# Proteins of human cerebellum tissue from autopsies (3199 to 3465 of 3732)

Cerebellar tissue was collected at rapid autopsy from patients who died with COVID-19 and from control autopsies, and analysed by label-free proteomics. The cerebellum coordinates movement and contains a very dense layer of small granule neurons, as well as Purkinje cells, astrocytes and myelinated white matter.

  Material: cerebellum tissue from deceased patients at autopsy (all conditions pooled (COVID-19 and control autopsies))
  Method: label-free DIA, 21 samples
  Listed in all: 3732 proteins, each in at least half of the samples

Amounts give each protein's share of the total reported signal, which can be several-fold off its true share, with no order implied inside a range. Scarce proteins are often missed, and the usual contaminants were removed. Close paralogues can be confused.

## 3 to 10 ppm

| Gene | Protein name |
| --- | --- |
| ABCA5 | Cholesterol transporter ABCA5 |
| ABCD2 | ATP-binding cassette sub-family D member 2 |
| ACBD3 | Golgi resident protein GCP60 |
| ACSF2 | Medium-chain acyl-CoA ligase ACSF2, mitochondrial |
| ADAM9 | Disintegrin and metalloproteinase domain-containing protein 9 |
| ADCY2 | Adenylate cyclase type 2 |
| ADH4 | All-trans-retinol dehydrogenase [NAD(+)] ADH4 |
| ADNP | Activity-dependent neuroprotector homeobox protein |
| AGFG2 | Arf-GAP domain and FG repeat-containing protein 2 |
| AIMP2 | Aminoacyl tRNA synthase complex-interacting multifunctional protein 2 |
| ALDOB | Fructose-bisphosphate aldolase B |
| ALKBH5 | RNA demethylase ALKBH5 |
| ALPL | Alkaline phosphatase, tissue-nonspecific isozyme |
| AMZ2 | Archaemetzincin-2 |
| ANO8 | Anoctamin-8 |
| APBA1 | Amyloid-beta A4 precursor protein-binding family A member 1 |
| APC | Adenomatous polyposis coli protein |
| ARFGAP2 | ADP-ribosylation factor GTPase-activating protein 2 |
| ARFGEF2 | Brefeldin A-inhibited guanine nucleotide-exchange protein 2 |
| ARHGEF10L | Rho guanine nucleotide exchange factor 10-like protein |
| ARIH2 | E3 ubiquitin-protein ligase ARIH2 |
| ARK2N | Protein ARK2N |
| ARL6IP4 | ADP-ribosylation factor-like protein 6-interacting protein 4 |
| ARMCX3 | Armadillo repeat-containing X-linked protein 3 |
| ASAP1 | Arf-GAP with SH3 domain, ANK repeat and PH domain-containing protein 1 |
| ASH2L | Set1/Ash2 histone methyltransferase complex subunit ASH2 |
| ASNS | Asparagine synthetase [glutamine-hydrolyzing] |
| ATG9A | Autophagy-related protein 9A |
| ATP13A1 | Endoplasmic reticulum transmembrane helix translocase |
| ATPAF2 | ATP synthase mitochondrial F1 complex assembly factor 2 |
| ATRN | Attractin |
| ATRX | Transcriptional regulator ATRX |
| BAG3 | BAG family molecular chaperone regulator 3 |
| BAG6 | Large proline-rich protein BAG6 |
| BCAR1 | Breast cancer anti-estrogen resistance protein 1 |
| BCKDK | Branched-chain alpha-ketoacid dehydrogenase kinase |
| BLTP1 | Bridge-like lipid transfer protein family member 1 |
| BRCC3 | Lys-63-specific deubiquitinase BRCC36 |
| C1S | Complement C1s subcomponent |
| CAPN7 | Calpain-7 |
| CASP3 | Caspase-3 |
| CASTOR2 | Cytosolic arginine sensor for mTORC1 subunit 2 |
| CCNY | Cyclin-Y |
| CD2BP2 | CD2 antigen cytoplasmic tail-binding protein 2 |
| CDH15 | Cadherin-15 |
| CDKN1B | Cyclin-dependent kinase inhibitor 1B |
| CDKN2AIP | CDKN2A-interacting protein |
| CEP170 | Centrosomal protein of 170 kDa |
| CEP41 | Centrosomal protein of 41 kDa |
| CERT1 | Ceramide transfer protein |
| CIT | Citron Rho-interacting kinase |
| CLCN6 | H(+)/Cl(-) exchange transporter 6 |
| CLDN5 | Claudin-5 |
| CNBP | CCHC-type zinc finger nucleic acid binding protein |
| CNPY3 | Protein canopy homolog 3 |
| COQ3 | Ubiquinone biosynthesis O-methyltransferase, mitochondrial |
| CPSF1 | Cleavage and polyadenylation specificity factor subunit 1 |
| CRBN | Protein cereblon |
| CRTC1 | CREB-regulated transcription coactivator 1 |
| CTCF | Transcriptional repressor CTCF |
| CTNNBL1 | Beta-catenin-like protein 1 |
| CWF19L1 | CWF19-like protein 1 |
| DAAM2 | Disheveled-associated activator of morphogenesis 2 |
| DIS3 | Exosome complex exonuclease RRP44 |
| DMWD | Dystrophia myotonica WD repeat-containing protein |
| DOCK1 | Dedicator of cytokinesis protein 1 |
| DRG1 | Developmentally-regulated GTP-binding protein 1 |
| ECPAS | Proteasome adapter and scaffold protein ECM29 |
| EGLN1 | Egl nine homolog 1 |
| EHD4 | EH domain-containing protein 4 |
| EIF2B2 | Translation initiation factor eIF2B subunit beta |
| EIF4G3 | Eukaryotic translation initiation factor 4 gamma 3 |
| ELMO1 | Engulfment and cell motility protein 1 |
| EPHB1 | Ephrin type-B receptor 1 |
| EPS8 | Epidermal growth factor receptor kinase substrate 8 |
| ERLEC1 | Endoplasmic reticulum lectin 1 |
| EXOC6B | Exocyst complex component 6B |
| FAHD2A | Oxaloacetate tautomerase FAHD2A, mitochondrial |
| FAM120B | Constitutive coactivator of peroxisome proliferator-activated receptor gamma |
| FAM234A | Protein FAM234A |
| FAM241B | Protein FAM241B |
| FCGBP | IgGFc-binding protein |
| FKBP15 | FK506-binding protein 15 |
| FLYWCH2 | FLYWCH family member 2 |
| FMR1 | Fragile X messenger ribonucleoprotein 1 |
| FRG1 | Protein FRG1 |
| GABRB3 | Gamma-aminobutyric acid receptor subunit beta-3 |
| GAN | Gigaxonin |
| GDE1 | Glycerophosphodiester phosphodiesterase 1 |
| GGT5 | Glutathione hydrolase 5 proenzyme |
| GMDS | GDP-mannose 4,6 dehydratase |
| GNS | N-acetylglucosamine-6-sulfatase |
| GPAT4 | Glycerol-3-phosphate acyltransferase 4 |
| GPRIN3 | G protein-regulated inducer of neurite outgrowth 3 |
| GPT | Alanine aminotransferase 1 |
| GTPBP1 | GTP-binding protein 1 |
| HEATR5B | HEAT repeat-containing protein 5B |
| HLA-DRB1 | HLA class II histocompatibility antigen, DRB1 beta chain |
| HOOK1 | Protein Hook homolog 1 |
| HOOK3 | Protein Hook homolog 3 |
| HSPA13 | Heat shock 70 kDa protein 13 |
| HSPBP1 | Hsp70-binding protein 1 |
| IFIT2 | Interferon-induced protein with tetratricopeptide repeats 2 |
| IFIT3 | Interferon-induced protein with tetratricopeptide repeats 3 |
| IGF1R | Insulin-like growth factor 1 receptor |
| ILK | Scaffold protein ILK |
| INF2 | Inverted formin-2 |
| IQGAP1 | Ras GTPase-activating-like protein IQGAP1 |
| IRGQ | Immunity-related GTPase family Q protein |
| ISCU | Iron-sulfur cluster assembly enzyme ISCU |
| ITFG1 | T-cell immunomodulatory protein |
| ITGB5 | Integrin beta-5 |
| ITIH2 | Inter-alpha-trypsin inhibitor heavy chain H2 |
| JAGN1 | Protein jagunal homolog 1 |
| JMJD6 | Bifunctional arginine demethylase and lysyl-hydroxylase JMJD6 |
| JMJD7 | Bifunctional peptidase and (3S)-lysyl hydroxylase JMJD7 |
| KAT7 | Histone acetyltransferase KAT7 |
| KCNJ3 | G protein-activated inward rectifier potassium channel 1 |
| LACTB2 | Endoribonuclease LACTB2 |
| LAMTOR2 | Ragulator complex protein LAMTOR2 |
| LARP1 | La-related protein 1 |
| LIMK1 | LIM domain kinase 1 |
| LPGAT1 | Acyl-CoA:lysophosphatidylglycerol acyltransferase 1 |
| LRRC57 | Leucine-rich repeat-containing protein 57 |
| MACROD2 | ADP-ribose glycohydrolase MACROD2 |
| MAP4K3 | Mitogen-activated protein kinase kinase kinase kinase 3 |
| MCTP1 | Multiple C2 and transmembrane domain-containing protein 1 |
| MCTS1 | Malignant T-cell-amplified sequence 1 |
| MDGA1 | MAM domain-containing glycosylphosphatidylinositol anchor protein 1 |
| MEGF8 | Multiple epidermal growth factor-like domains protein 8 |
| MEGF9 | Multiple epidermal growth factor-like domains protein 9 |
| MERTK | Tyrosine-protein kinase Mer |
| METAP2 | Methionine aminopeptidase 2 |
| METTL26 | Methyltransferase-like 26 |
| MFF | Mitochondrial fission factor |
| MFGE8 | Lactadherin |
| MIOS | GATOR2 complex protein MIOS |
| MLH1 | DNA mismatch repair protein Mlh1 |
| MRPS27 | Small ribosomal subunit protein mS27 |
| MTREX | Exosome RNA helicase MTR4 |
| NDEL1 | Nuclear distribution protein nudE-like 1 |
| NDUFS4 | NADH dehydrogenase [ubiquinone] iron-sulfur protein 4, mitochondrial |
| NEMF | Ribosome quality control complex subunit NEMF |
| NEXN | Nexilin |
| NKIRAS1 | NF-kappa-B inhibitor-interacting Ras-like protein 1 |
| NPLOC4 | Nuclear protein localization protein 4 homolog |
| NSUN2 | RNA cytosine C(5)-methyltransferase NSUN2 |
| NTHL1 | Endonuclease III-like protein 1 |
| NUDT9 | ADP-ribose pyrophosphatase, mitochondrial |
| NUMB | Protein numb homolog |
| NUP214 | Nuclear pore complex protein Nup214 |
| NUP37 | Nucleoporin Nup37 |
| NUP88 | Nuclear pore complex protein Nup88 |
| NXF1 | Nuclear RNA export factor 1 |
| OSBP2 | Oxysterol-binding protein 2 |
| PAF1 | RNA polymerase II-associated factor 1 homolog |
| PCDHGC3 | Protocadherin gamma-C3 |
| PCSK1N | ProSAAS |
| PGAP1 | GPI inositol-deacylase |
| PGBD5 | PiggyBac transposable element-derived protein 5 |
| PHAF1 | Phagosome assembly factor 1 |
| PIK3R4 | Phosphoinositide 3-kinase regulatory subunit 4 |
| PIP4P2 | Type 2 phosphatidylinositol 4,5-bisphosphate 4-phosphatase |
| PLCH2 | 1-phosphatidylinositol 4,5-bisphosphate phosphodiesterase eta-2 |
| PLCL1 | Inactive phospholipase C-like protein 1 |
| PLEKHA1 | Pleckstrin homology domain-containing family A member 1 |
| PLEKHB1 | Pleckstrin homology domain-containing family B member 1 |
| PLIN3 | Perilipin-3 |
| PLXNA4 | Plexin-A4 |
| PNPLA6 | Patatin-like phospholipase domain-containing protein 6 |
| POP1 | Ribonucleases P/MRP protein subunit POP1 |
| PPIL4 | Peptidyl-prolyl cis-trans isomerase-like 4 |
| PPP1R12A | Protein phosphatase 1 regulatory subunit 12A |
| PPP1R12C | Protein phosphatase 1 regulatory subunit 12C |
| PPP1R3E | Protein phosphatase 1 regulatory subunit 3E |
| PPP2R5A | Serine/threonine-protein phosphatase 2A 56 kDa regulatory subunit alpha isoform |
| PRKAA2/PRKAA1 | 5'-AMP-activated protein kinase catalytic subunit alpha-2 |
| PRPF3 | U4/U6 small nuclear ribonucleoprotein Prp3 |
| PRPF38A | Pre-mRNA-splicing factor 38A |
| PRR36 | Proline-rich protein 36 |
| PRRC2C | Protein PRRC2C |
| PTPMT1 | Phosphatidylglycerophosphatase and protein-tyrosine phosphatase 1 |
| PTPN9 | Tyrosine-protein phosphatase non-receptor type 9 |
| PTPRE | Receptor-type tyrosine-protein phosphatase epsilon |
| RAB11FIP5 | Rab11 family-interacting protein 5 |
| RABGAP1L | Rab GTPase-activating protein 1-like |
| RALBP1 | RalA-binding protein 1 |
| RB1CC1 | RB1-inducible coiled-coil protein 1 |
| RENBP | N-acylglucosamine 2-epimerase |
| RETREG2 | Reticulophagy regulator 2 |
| RFC2 | Replication factor C subunit 2 |
| RGS7BP | Regulator of G-protein signaling 7-binding protein |
| RNF20 | E3 ubiquitin-protein ligase BRE1A |
| RP2 | Protein XRP2 |
| RPS10 | Small ribosomal subunit protein eS10 |
| RPS6KA4 | Ribosomal protein S6 kinase alpha-4 |
| RPTOR | Regulatory-associated protein of mTOR |
| RTF2 | Replication termination factor 2 |
| RUFY1 | RUN and FYVE domain-containing protein 1 |
| SCAF4/SCAF8 | SR-related and CTD-associated factor 4 |
| SCFD1 | Sec1 family domain-containing protein 1 |
| SCO2 | Protein SCO2 homolog, mitochondrial |
| SEMA4D | Semaphorin-4D |
| SEMA4G | Semaphorin-4G |
| SERBP1 | SERPINE1 mRNA-binding protein 1 |
| SERPINF1 | Pigment epithelium-derived factor |
| SERPINF2 | Alpha-2-antiplasmin |
| SETD3 | Actin-histidine N-methyltransferase |
| SGPL1 | Sphingosine-1-phosphate lyase 1 |
| SGSM1 | Small G protein signaling modulator 1 |
| SKIC3 | Superkiller complex protein 3 |
| SKIC8 | Superkiller complex protein 8 |
| SLC12A4 | Solute carrier family 12 member 4 |
| SLC12A6 | Solute carrier family 12 member 6 |
| SLC25A10 | Mitochondrial dicarboxylate carrier |
| SLC43A2 | Large neutral amino acids transporter small subunit 4 |
| SLC6A5 | Sodium- and chloride-dependent glycine transporter 2 |
| SLIRP | SRA stem-loop-interacting RNA-binding protein, mitochondrial |
| SMYD5 | Protein-lysine N-trimethyltransferase SMYD5 |
| SNAP23 | Synaptosomal-associated protein 23 |
| SNAP29 | Synaptosomal-associated protein 29 |
| SNW1 | SNW domain-containing protein 1 |
| SPARCL1 | SPARC-like protein 1 |
| SPAST | Spastin |
| SPG7 | Mitochondrial inner membrane m-AAA protease component paraplegin |
| SPIN1 | Spindlin-1 |
| SPTA1 | Spectrin alpha chain, erythrocytic 1 |
| SRSF11 | Serine/arginine-rich splicing factor 11 |
| SSH3 | Protein phosphatase Slingshot homolog 3 |
| STAG1 | Cohesin subunit SA-1 |
| STK11 | Serine/threonine-protein kinase STK11 |
| STRBP | Spermatid perinuclear RNA-binding protein |
| SUMO1 | Small ubiquitin-related modifier 1 |
| SUPT6H | Transcription elongation factor SPT6 |
| TAOK2 | Serine/threonine-protein kinase TAO2 |
| TAP1 | Antigen peptide transporter 1 |
| TBC1D4 | TBC1 domain family member 4 |
| TBCE | Tubulin-specific chaperone E |
| TBCK | TBC domain-containing protein kinase-like protein |
| TCEA1 | Transcription elongation factor A protein 1 |
| TIMMDC1 | Complex I assembly factor TIMMDC1, mitochondrial |
| TMEM192 | Transmembrane protein 192 |
| TMEM94 | Transmembrane protein 94 |
| TPPP3 | Tubulin polymerization-promoting protein family member 3 |
| TRAF2 | TNF receptor-associated factor 2 |
| TSPAN15 | Tetraspanin-15 |
| TUBB6 | Tubulin beta-6 chain |
| TXNDC5 | Thioredoxin domain-containing protein 5 |
| UCK1 | Uridine-cytidine kinase 1 |
| UGDH | UDP-glucose 6-dehydrogenase |
| USP12/USP46 | Ubiquitin carboxyl-terminal hydrolase 12 |
| VAMP4 | Vesicle-associated membrane protein 4 |
| VIPAS39 | Spermatogenesis-defective protein 39 homolog |
| VMA12 | Vacuolar ATPase assembly protein VMA12 |
| VPS26C | Vacuolar protein sorting-associated protein 26C |
| VPS53 | Vacuolar protein sorting-associated protein 53 homolog |
| VWF | von Willebrand factor |
| WARS2 | Tryptophan--tRNA ligase, mitochondrial |
| WDR5 | WD repeat-containing protein 5 |
| XAB2 | Pre-mRNA-splicing factor SYF1 |
| ZC3H11A | Zinc finger CCCH domain-containing protein 11A |
| ZC3H13 | Zinc finger CCCH domain-containing protein 13 |
| ZCCHC17 | Zinc finger CCHC domain-containing protein 17 |
| ZFYVE1 | Zinc finger FYVE domain-containing protein 1 |
| ZIC2 | Zinc finger protein ZIC 2 |
| ZNF22 | Zinc finger protein 22 |
| ZNF638 | Zinc finger protein 638 |